SAUSA300_0385 (General stress protein 17M-like domain-containing protein), Staphylococcus aureus

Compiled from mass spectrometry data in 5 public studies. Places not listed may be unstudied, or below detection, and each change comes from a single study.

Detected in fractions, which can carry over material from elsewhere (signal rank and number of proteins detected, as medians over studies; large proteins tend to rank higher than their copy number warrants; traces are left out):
cultured cells, culture medium | #280 of 950 (2 studies, 150 to 410)

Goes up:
cells of Staphylococcus aureus USA300 LAC grown in TSB | 6 h vs 3 h of growth | 4x (n=4)
cells of Staphylococcus aureus USA300 LAC grown in TSB | 16 h vs 3 h of growth | 8.5x (n=4)
secreted proteins from Staphylococcus aureus USA300 LAC cultures grown in TSB | 16 h vs 3 h of growth | 9.3x (n=4)

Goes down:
secreted proteins (TCA-precipitated culture supernatant) of Staphylococcus aureus USA300 LAC grown in TSB for 5 h | xdrA mutant vs wild type, mid-exponential phase (5 h) | 3.9x (n=3)
Staphylococcus aureus USA300 Lac (JE2) cells | 6 µM L15 (5 h) vs DMSO | 3x (n=4)
Staphylococcus aureus USA300 JE2 cultures in BHI broth | cefazolin (16 µg/mL) vs untreated | 3.8x (n=3)
Staphylococcus aureus JE2 (MRSA) cultures grown on agar | growth on bovine serum vs growth on BHI | 3.5x (n=5)
Staphylococcus aureus JE2 (MRSA) cultures grown on agar | growth in milk vs growth on BHI | 19x (n=5)
Staphylococcus aureus JE2 (MRSA) cultures grown on agar | growth in milk vs growth on bovine serum | 5x (n=5)